Title: Ndn – Necdin in Rattus norvegicus

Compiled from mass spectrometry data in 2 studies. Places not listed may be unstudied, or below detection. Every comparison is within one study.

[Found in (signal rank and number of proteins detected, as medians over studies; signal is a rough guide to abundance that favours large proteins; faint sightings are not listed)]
primitive heart tube; #3300 of 7100 (1 study)
oligodendrocyte precursor cells; #2300 of 3400 (1 study)
heart primordium; #3800 of 7200 (1 study)